Effect of the proteasome inhibitor MG132 on the cytosolic proteome of Tim8b-knockout HEK293 cells

HEK293 cells lacking the mitochondrial intermembrane-space chaperone Tim8b were treated with the proteasome inhibitor MG132 or left untreated. Cytosolic fractions were then compared by label-free mass spectrometry. Blocking the proteasome allows short-lived, ubiquitin-targeted proteins to accumulate, which can reveal mistargeted mitochondrial precursors normally cleared in the cytosol.

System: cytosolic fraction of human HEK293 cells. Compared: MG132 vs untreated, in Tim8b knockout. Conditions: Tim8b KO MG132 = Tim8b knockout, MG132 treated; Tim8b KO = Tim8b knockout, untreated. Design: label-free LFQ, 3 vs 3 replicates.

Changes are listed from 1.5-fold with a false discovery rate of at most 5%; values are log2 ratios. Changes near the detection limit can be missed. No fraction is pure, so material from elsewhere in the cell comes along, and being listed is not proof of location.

Of 3346 proteins tested, 28 were higher and 8 lower in “Tim8b KO MG132” than in “Tim8b KO”.

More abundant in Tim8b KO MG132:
CTNNB1: +5.6, q=0.05; RNF187: +3.1, q=0.004; TSC22D3: +2.1, q=0.002; AKIRIN2: +2.0, q=0.004; IFRD1: +1.9, q=0.009; ZMYND19: +1.6, q=0.05; ATP1A1: +1.4, q=0.04; PJA2: +1.4, q=0.02; PTOV1: +1.3, q=0.003; ZWINT: +1.2, q=0.003; UQCRH: +1.1, q=0.002; ARID4B: +1.0, q=0.04; GNAS: +1.0, q=0.01; TAF7: +1.0, q=0.03; TRIM11: +0.9, q=0.04; CTNNA1: +0.9, q=0.002; BUB1: +0.8, q=0.02; SDF4: +0.8, q=0.04; CLSPN: +0.7, q=0.03; TUFM: +0.7, q=0.05; MORF4L2: +0.7, q=0.03.
HELLS: +0.7, q=0.04; BRK1: +0.6, q=0.02; USP48: +0.6, q=0.04.

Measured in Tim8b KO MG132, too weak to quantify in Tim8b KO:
TMBIM6: 3/3 replicates; EID1: 3/3 replicates; TBCEL: 3/3 replicates; SSR4: 3/3 replicates.

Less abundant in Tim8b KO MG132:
SQSTM1: -1.0, q=0.004; GET4: -0.8, q=0.03; SLC25A5/SLC25A4: -0.8, q=0.04; MLF2: -0.7, q=0.04; SNRPG/SNRPGP15: -0.7, q=0.04; GET3: -0.6, q=0.004; UBL4A: -0.6, q=0.03; EDC4: -0.6, q=0.02.

Beta-catenin (CTNNB1) rises most strongly, followed by RNF187, TSC22D3 and AKIRIN2, matching the classic proteasome-substrate response. Among mitochondrial proteins, UQCRH and TUFM increase modestly. SQSTM1 and components of the GET pathway (GET3, GET4, UBL4A) are lower in the soluble cytosol after treatment.